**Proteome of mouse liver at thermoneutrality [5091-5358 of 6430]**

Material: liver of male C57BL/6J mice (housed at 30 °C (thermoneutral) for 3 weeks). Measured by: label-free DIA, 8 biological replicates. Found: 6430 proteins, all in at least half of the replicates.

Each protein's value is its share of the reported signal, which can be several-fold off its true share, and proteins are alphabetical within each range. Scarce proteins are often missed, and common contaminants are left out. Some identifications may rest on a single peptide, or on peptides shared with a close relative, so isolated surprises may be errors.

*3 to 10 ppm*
Aagab (Alpha- and gamma-adaptin-binding protein p34) [Q8R2R3]
Abtb2 (Ankyrin repeat and BTB/POZ domain-containing protein 2) [Q7TQI7]
Acap2 (Arf-GAP with coiled-coil, ANK repeat and PH domain-containing protein 2) [Q6ZQK5]
Acnat2 (Acyl-coenzyme A amino acid N-acyltransferase 2) [Q8BGG9]
Adck1 (AarF domain-containing protein kinase 1) [Q9D0L4]
Add2 (Beta-adducin) [Q9QYB8]
Adgre5 (Adhesion G protein-coupled receptor E5) [Q9Z0M6]
Adgrf5 (Adhesion G protein-coupled receptor F5) [G5E8Q8]
Adprm (Manganese-dependent ADP-ribose/CDP-alcohol diphosphatase) [Q99KS6]
Adra1b (Alpha-1B adrenergic receptor) [P97717]
Aftph (Aftiphilin) [Q80WT5]
Akap10 (A-kinase anchor protein 10, mitochondrial) [O88845]
Ankrd46 (Ankyrin repeat domain-containing protein 46) [Q8BTZ5]
Ano10 (Anoctamin-10) [Q8BH79]
Aph1a (Gamma-secretase subunit APH-1A) [Q8BVF7]
Arhgap21 (Rho GTPase-activating protein 21) [Q6DFV3]
Arhgef18 (Rho guanine nucleotide exchange factor 18) [Q6P9R4]
Armc6 (Armadillo repeat-containing protein 6) [Q8BNU0]
Asf1a (Histone chaperone ASF1A) [Q9CQE6]
Atp6ap2 (Renin receptor) [Q9CYN9]
Atp6v0a2/Atp6v0a1 (V-type proton ATPase 116 kDa subunit a 2) [P15920]
Atraid (All-trans retinoic acid-induced differentiation factor) [Q6PGD0]
Atxn3 (Ataxin-3) [Q9CVD2]
Avl9 (Late secretory pathway protein AVL9 homolog) [Q80U56]
Bag2 (BAG family molecular chaperone regulator 2) [Q91YN9]
Bcap29 (B-cell receptor-associated protein 29) [Q61334]
Bloc1s3 (Biogenesis of lysosome-related organelles complex 1 subunit 3) [Q5U5M8]
Bltp3b (Bridge-like lipid transfer protein family member 3B) [A2RSJ4]
Bod1 (Biorientation of chromosomes in cell division protein 1) [Q5SQY2]
Braf (Serine/threonine-protein kinase B-raf) [P28028]
Cacul1 (CDK2-associated and cullin domain-containing protein 1) [Q8R0X2]
Camk1 (Calcium/calmodulin-dependent protein kinase type 1) [Q91YS8]
Camp (Cathelicidin antimicrobial peptide) [P51437]
Card19 (Caspase recruitment domain-containing protein 19) [Q9D1I2]
Casp1 (Caspase-1) [P29452]
Cc2d1a (Coiled-coil and C2 domain-containing protein 1A) [Q8K1A6]
Cd34 (Hematopoietic progenitor cell antigen CD34) [Q64314]
Cd48 (CD48 antigen) [P18181]
Cdhr5 (Cadherin-related family member 5) [Q8VHF2]
Cebpz (CCAAT/enhancer-binding protein zeta) [P53569]
Chuk (Inhibitor of nuclear factor kappa-B kinase subunit alpha) [Q60680]
Coa5 (Cytochrome c oxidase assembly factor 5) [Q99M07]
Col4a1 (Collagen alpha-1(IV) chain) [P02463]
Col5a1 (Collagen alpha-1(V) chain) [O88207]
Colec11 (Collectin-11) [Q3SXB8]
Cops7b (COP9 signalosome complex subunit 7b) [Q8BV13]
Cpsf4 (Cleavage and polyadenylation specificity factor subunit 4) [Q8BQZ5]
Cradd (Death domain-containing protein CRADD) [O88843]
Ctnnd2 (Catenin delta-2) [O35927]
Cux1 (Homeobox protein cut-like 1) [P53564]
Cyria (CYFIP-related Rac1 interactor A) [Q8BHZ0]
Dbr1 (Lariat debranching enzyme) [Q923B1]
Dcun1d2/Dcun1d1 (DCN1-like protein 2) [Q8BZJ7]
Dcun1d4 (DCN1-like protein 4) [Q8CCA0]
Ddx20 (Probable ATP-dependent RNA helicase DDX20) [Q9JJY4]
Ddx50 (ATP-dependent RNA helicase DDX50) [Q99MJ9]
Dennd1a (DENN domain-containing protein 1A) [Q8K382]
Dennd2b (DENN domain-containing protein 2B) [Q924W7]
Depdc1a (DEP domain-containing protein 1A) [Q8CIG0]
Dhx58 (ATP-dependent RNA helicase DHX58) [Q99J87]
Dnaaf5 (Dynein axonemal assembly factor 5) [B9EJR8]
Dnajc12 (DnaJ homolog subfamily C member 12) [Q9R022]
Dnmt1 (DNA (cytosine-5)-methyltransferase 1) [P13864]
Dolpp1 (Dolichyldiphosphatase 1) [Q9JMF7]
Dst (Dystonin) [Q91ZU6]
Ear2 (Eosinophil cationic protein 2) [P97425]
Ell (RNA polymerase II elongation factor ELL) [O08856]
Epm2a (Laforin) [Q9WUA5]
Eri3 (ERI1 exoribonuclease 3) [Q8C460]
Etv6 (Transcription factor ETV6) [P97360]
Exd2 (Exonuclease 3'-5' domain-containing protein 2) [Q8VEG4]
Exoc6 (Exocyst complex component 6) [Q8R313]
Fam20b (Glycosaminoglycan xylosylkinase) [Q8VCS3]
Fam234b (Protein FAM234B) [Q8BYI8]
Fas (Tumor necrosis factor receptor superfamily member 6) [P25446]
Fcn1 (Ficolin-1) [O70165]
Fgfr1op2 (FGFR1 oncogene partner 2 homolog) [Q9CRA9]
Gemin5 (Gem-associated protein 5) [Q8BX17]
Ghdc (GH3 domain-containing protein) [Q99J23]
Ghr (Growth hormone receptor) [P16882]
Gpatch8 (G patch domain-containing protein 8) [A2A6A1]
Gpr182 (G-protein coupled receptor 182) [P43142]
Gpr39 (G-protein coupled receptor 39) [Q5U431]
Gpsm3 (G-protein-signaling modulator 3) [Q3U1Z5]
Gramd2b (GRAM domain-containing protein 2B) [Q6PEM6]
Gtf2e2 (General transcription factor IIE subunit 2) [Q9D902]
Gtf3c1 (General transcription factor 3C polypeptide 1) [Q8K284]
Gtf3c5 (General transcription factor 3C polypeptide 5) [Q8R2T8]
Gtpbp6 (Putative GTP-binding protein 6) [Q3U6U5]
Hamp (Hepcidin) [Q9EQ21]
Hk3 (Hexokinase-3) [Q3TRM8]
Hmg20a (High mobility group protein 20A) [Q9DC33]
Hscb (Iron-sulfur cluster co-chaperone protein HscB) [Q8K3A0]
Hspa12b (Heat shock 70 kDa protein 12B) [Q9CZJ2]
Hycc1/Hycc2 (Hyccin) [Q6P9N1]
Ifit3 (Interferon-induced protein with tetratricopeptide repeats 3) [Q64345]
Ift140 (Intraflagellar transport protein 140 homolog) [E9PY46]
Igf1 (Insulin-like growth factor 1) [P05017]
Impact (Protein IMPACT) [O55091]
Inhbc (Inhibin beta C chain) [P55104]
Inpp5a (Inositol polyphosphate-5-phosphatase A) [Q7TNC9]
Ints10 (Integrator complex subunit 10) [Q8K2A7]
Ints8 (Integrator complex subunit 8) [Q80V86]
Irf9 (Interferon regulatory factor 9) [Q61179]
Itga2b (Integrin alpha-IIb) [Q9QUM0]
Itga3 (Integrin alpha-3) [Q62470]
Kct2 (Keratinocyte-associated transmembrane protein 2) [Q8K201]
Klhdc4 (Kelch domain-containing protein 4) [Q921I2]
Kptn (KICSTOR complex protein kaptin) [Q8VCX6]
Lama4 (Laminin subunit alpha-4) [P97927]
Lbh (Protein LBH) [Q9CX60]
Lrrc20 (Leucine-rich repeat-containing protein 20) [Q8CI70]
Lrrc8a (Volume-regulated anion channel subunit LRRC8A) [Q80WG5]
Lrrtm2 (Leucine-rich repeat transmembrane neuronal protein 2) [Q8BGA3]
Lxn (Latexin) [P70202]
Map3k2/Map3k3 (Mitogen-activated protein kinase kinase kinase 2) [Q61083]
Map3k5 (Mitogen-activated protein kinase kinase kinase 5) [O35099]
Mark2 (Serine/threonine-protein kinase MARK2) [Q05512]
Maz (Myc-associated zinc finger protein) [P56671]
Mcl1 (Induced myeloid leukemia cell differentiation protein Mcl-1 homolog) [P97287]
Mcoln1 (Mucolipin-1) [Q99J21]
Mettl16 (RNA N(6)-adenosine-methyltransferase METTL16) [Q9CQG2]
Mgrn1 (E3 ubiquitin-protein ligase MGRN1) [Q9D074]
Mier1 (Mesoderm induction early response protein 1) [Q5UAK0]
Mlf2 (Myeloid leukemia factor 2) [Q99KX1]
Mme (Neprilysin) [Q61391]
Mon1b (Vacuolar fusion protein MON1 homolog B) [Q8BMQ8]
Mphosph6 (M-phase phosphoprotein 6) [Q9D1Q1]
Mrm3 (rRNA methyltransferase 3, mitochondrial) [Q5ND52]
Mrpl51 (Large ribosomal subunit protein mL51) [Q9CPY1]
Mta1/Mta2 (Metastasis-associated protein MTA1) [Q8K4B0]
Mtmr12 (Myotubularin-related protein 12) [Q80TA6]
Mtmr3 (Phosphatidylinositol-3,5-bisphosphate 3-phosphatase MTMR3) [Q8K296]
Mto1 (5-taurinomethyluridine-[tRNA] synthase subunit MTO1, mitochondrial) [Q923Z3]
Mtrf1l (Peptide chain release factor 1-like, mitochondrial) [Q8BJU9]
Mtrfr (Mitochondrial translation release factor in rescue) [Q80VP5]
Naa20 (N-alpha-acetyltransferase 20) [P61600]
Nab1 (NGFI-A-binding protein 1) [Q61122]
Nanp (N-acylneuraminate-9-phosphatase) [Q9CPT3]
Ncam2 (Neural cell adhesion molecule 2) [O35136]
Nelfb (Negative elongation factor B) [Q8C4Y3]
Nfkbia (NF-kappa-B inhibitor alpha) [Q9Z1E3]
Nhsl1 (NHS-like protein 1) [Q8CAF4]
Noc3l (Nucleolar complex protein 3 homolog) [Q8VI84]
Nol8 (Nucleolar protein 8) [Q3UHX0]
Nsd3 (Histone-lysine N-methyltransferase NSD3) [Q6P2L6]
Nsun4 (5-cytosine rRNA methyltransferase NSUN4) [Q9CZ57]
Nudt3 (Diphosphoinositol polyphosphate phosphohydrolase 1) [Q9JI46]
Nudt6 (Nucleoside diphosphate-linked moiety X motif 6) [Q8CH40]
Nxt2/Nxt1 (NTF2-related export protein 2) [Q3UNA4]
Ogfod2 (2-oxoglutarate and iron-dependent oxygenase domain-containing protein 2) [Q9CQ04]
Onecut1/Onecut2 (Hepatocyte nuclear factor 6) [O08755]
P01680 (Ig kappa chain V-IV region S107B)
Pagr1a (PAXIP1-associated glutamate-rich protein 1A) [Q99L02]
Pak1ip1 (p21-activated protein kinase-interacting protein 1) [Q9DCE5]
Pank4 (4'-phosphopantetheine phosphatase) [Q80YV4]
Papola (Poly(A) polymerase alpha) [Q61183]
Parp10 (Protein mono-ADP-ribosyltransferase PARP10) [Q8CIE4]
Paxbp1 (PAX3- and PAX7-binding protein 1) [P58501]
Pcmtd2 (Protein-L-isoaspartate O-methyltransferase domain-containing protein 2) [Q8BHD8]
Pde4c (3',5'-cyclic-AMP phosphodiesterase 4C) [Q3UEI1]
Pde4dip (Myomegalin) [Q80YT7]
Pdlim2 (PDZ and LIM domain protein 2) [Q8R1G6]
Pdpk1 (3-phosphoinositide-dependent protein kinase 1) [Q9Z2A0]
Pih1d1 (PIH1 domain-containing protein 1) [Q9CQJ2]
Plcb1 (1-phosphatidylinositol 4,5-bisphosphate phosphodiesterase beta-1) [Q9Z1B3]
Pllp (Plasmolipin) [Q9DCU2]
Poglut3 (Protein O-glucosyltransferase 3) [G5E897]
Polb (DNA polymerase beta) [Q8K409]
Polr2h (DNA-directed RNA polymerases I, II, and III subunit RPABC3) [Q923G2]
Ppil4 (Peptidyl-prolyl cis-trans isomerase-like 4) [Q9CXG3]
Ppp1r3g (Protein phosphatase 1 regulatory subunit 3G) [Q9CW07]
Ppp2r2c (Serine/threonine-protein phosphatase 2A 55 kDa regulatory subunit B gamma isoform) [Q8BG02]
Pptc7 (Protein phosphatase PTC7 homolog) [Q6NVE9]
Prrc2b (Protein PRRC2B) [Q7TPM1]
Pstpip2 (Proline-serine-threonine phosphatase-interacting protein 2) [Q99M15]
Ptpn9 (Tyrosine-protein phosphatase non-receptor type 9) [O35239]
Pum2 (Pumilio homolog 2) [Q80U58]
Pus7 (Pseudouridylate synthase 7 homolog) [Q91VU7]
Pwp2 (Periodic tryptophan protein 2 homolog) [Q8BU03]
Q9CYI0 (Protein Njmu-R1)
Rab11fip1 (Rab11 family-interacting protein 1) [Q9D620]
Rad50 (DNA repair protein RAD50) [P70388]
Rbck1 (RanBP-type and C3HC4-type zinc finger-containing protein 1) [Q9WUB0]
Rbsn (Rabenosyn-5) [Q80Y56]
Rcor1 (REST corepressor 1) [Q8CFE3]
Rcsd1 (CapZ-interacting protein) [Q3UZA1]
Repin1 (DNA-binding protein REPIN1) [Q5U4E2]
Retnlg (Resistin-like gamma) [Q8K426]
Rhbg (Ammonium transporter Rh type B) [Q8BUX5]
Rhpn2 (Rhophilin-2) [Q8BWR8]
Rnase4 (Ribonuclease 4) [Q9JJH1]
Rpia (Ribose-5-phosphate isomerase) [P47968]
Rpl37 (Large ribosomal subunit protein eL37) [Q9D823]
Rps6ka3 (Ribosomal protein S6 kinase alpha-3) [P18654]
Rragc (Ras-related GTP-binding protein C) [Q99K70]
Rrm1 (Ribonucleoside-diphosphate reductase large subunit) [P07742]
Rsrc1 (Serine/Arginine-related protein 53) [Q9DBU6]
S100a4 (Protein S100-A4) [P07091]
Sash1 (SAM and SH3 domain-containing protein 1) [P59808]
Scaf1 (Splicing factor, arginine/serine-rich 19) [Q5U4C3]
Scaf4 (SR-related and CTD-associated factor 4) [Q7TSH6]
Scap (Sterol regulatory element-binding protein cleavage-activating protein) [Q6GQT6]
Sdhaf3 (Succinate dehydrogenase assembly factor 3, mitochondrial) [Q8BQU3]
Sgms1 (Phosphatidylcholine:ceramide cholinephosphotransferase 1) [Q8VCQ6]
Sh3d19 (SH3 domain-containing protein 19) [Q91X43]
Sharpin (Sharpin) [Q91WA6]
Sik3 (Serine/threonine-protein kinase SIK3) [Q6P4S6]
Sirpa (Tyrosine-protein phosphatase non-receptor type substrate 1) [P97797]
Sirt4 (NAD-dependent protein lipoamidase sirtuin-4, mitochondrial) [Q8R216]
Skt (Sickle tail protein) [A2AQ25]
Slc12a2 (Solute carrier family 12 member 2) [P55012]
Slc35f6 (Solute carrier family 35 member F6) [Q8VE96]
Slc43a1 (Large neutral amino acids transporter small subunit 3) [Q8BSM7]
Slc9a9 (Sodium/hydrogen exchanger 9) [Q8BZ00]
Smchd1 (Structural maintenance of chromosomes flexible hinge domain-containing protein 1) [Q6P5D8]
Snrnp27 (U4/U6.U5 small nuclear ribonucleoprotein 27 kDa protein) [Q8K194]
Sp1 (Transcription factor Sp1) [O89090]
Spg21 (Maspardin) [Q9CQC8]
Sptlc2 (Serine palmitoyltransferase 2) [P97363]
St3gal4 (CMP-N-acetylneuraminate-beta-galactosamide-alpha-2,3-sialyltransferase 4) [Q91Y74]
Stk4 (Serine/threonine-protein kinase 4) [Q9JI11]
Tacc2 (Transforming acidic coiled-coil-containing protein 2) [Q9JJG0]
Tamm41 (Phosphatidate cytidylyltransferase, mitochondrial) [Q3TUH1]
Tarbp2 (RISC-loading complex subunit TARBP2) [P97473]
TCAIM (T-cell activation inhibitor, mitochondrial) [Q66JZ4]
Tcf7l2 (Transcription factor 7-like 2) [Q924A0]
Tdp2 (Tyrosyl-DNA phosphodiesterase 2) [Q9JJX7]
Thnsl1 (Threonine synthase-like 1) [Q8BH55]
Thy1 (Thy-1 membrane glycoprotein) [P01831]
Tktl2 (Transketolase-like protein 2) [Q9D4D4]
Tm2d3 (TM2 domain-containing protein 3) [Q8BJ83]
Tma16 (Translation machinery-associated protein 16) [Q9CR02]
Tmem201 (Transmembrane protein 201) [A2A8U2]
Tmem59 (Transmembrane protein 59) [Q9QY73]
Tmem9b (Transmembrane protein 9B) [Q9JJR8]
Tmf1 (TATA element modulatory factor) [B9EKI3]
Tnrc6b (Trinucleotide repeat-containing gene 6B protein) [Q8BKI2]
Top3b (DNA topoisomerase 3-beta-1) [Q9Z321]
Tpcn1 (Two pore calcium channel protein 1) [Q9EQJ0]
Traf6 (TNF receptor-associated factor 6) [P70196]
Trim12a (Tripartite motif-containing protein 12A) [Q99PQ1]
Trim2 (Tripartite motif-containing protein 2) [Q9ESN6]
Trim26 (Tripartite motif-containing protein 26) [Q99PN3]
Tsc2 (Tuberin) [Q61037]
Ttc19 (Tetratricopeptide repeat protein 19, mitochondrial) [Q8CC21]
Ttc32 (Tetratricopeptide repeat protein 32) [Q9DAC7]
Twf2 (Twinfilin-2) [Q9Z0P5]
Tyms (Thymidylate synthase) [P07607]
Tyw1 (S-adenosyl-L-methionine-dependent tRNA 4-demethylwyosine synthase TYW1) [Q8BJM7]
Uba52 (Ubiquitin-ribosomal protein eL40 fusion protein) [P62984]
Ube2q1 (Ubiquitin-conjugating enzyme E2 Q1) [Q7TSS2]
Uprt (Uracil phosphoribosyltransferase homolog) [B1AVZ0]
Uqcc1 (Ubiquinol-cytochrome c reductase complex assembly factor 1) [Q9CWU6]
Utp3 (Something about silencing protein 10) [Q9JI13]
Vhl (von Hippel-Lindau disease tumor suppressor) [P40338]
Vps26c (Vacuolar protein sorting-associated protein 26C) [O35075]
Vps37b (Vacuolar protein sorting-associated protein 37B) [Q8R0J7]
Wdr37 (WD repeat-containing protein 37) [Q8CBE3]
Xab2 (Pre-mRNA-splicing factor SYF1) [Q9DCD2]
Xpo4 (Exportin-4) [Q9ESJ0]
Xpo5 (Exportin-5) [Q924C1]
Xrn1 (5'-3' exoribonuclease 1) [P97789]
Zbp1 (Z-DNA-binding protein 1) [Q9QY24]
Zcchc24 (Zinc finger CCHC domain-containing protein 24) [B2RVL6]
Zfyve16 (Zinc finger FYVE domain-containing protein 16) [Q80U44]
Zmat4 (Zinc finger matrin-type protein 4) [Q8BZ94]
Znf800 (Zinc finger protein 800) [Q0VEE6]